## PF3D7_1343700 (Kelch protein K13) in Plasmodium falciparum

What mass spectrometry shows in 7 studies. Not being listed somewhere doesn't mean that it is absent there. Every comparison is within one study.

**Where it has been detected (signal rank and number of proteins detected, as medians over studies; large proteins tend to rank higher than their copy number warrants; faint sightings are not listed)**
* cultured cells (Plasmodium falciparum with Homo sapiens); rank 170 of 2500 (1 study)
* cultured cells; rank 310 of 3500 (3 studies, 280 to 430)
* gametocytes; rank 400 of 4300 (1 study)
* asexual blood stage (Plasmodium falciparum with Homo sapiens); rank 790 of 5900 (1 study)
* stage V gametocytes; rank 1100 of 2300 (1 study)

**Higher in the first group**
* GID1 knockout vs wild type — Plasmodium falciparum parasites in cultured human red blood cells, whole cell lysate — 1.5-fold (n=5)
* GID2 knockout vs wild type — Plasmodium falciparum parasites in cultured human red blood cells, whole cell lysate — 2-fold (n=5)

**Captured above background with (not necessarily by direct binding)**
* PhIL1-BirA-GFP with biotin vs wild-type 3D7 with biotin — streptavidin pull-downs from Plasmodium falciparum PfPhIL1-BirA-GFP blood-stage parasites vs streptavidin pull-downs from Plasmodium falciparum 3D7 blood-stage parasites — 4.5-fold (n=2)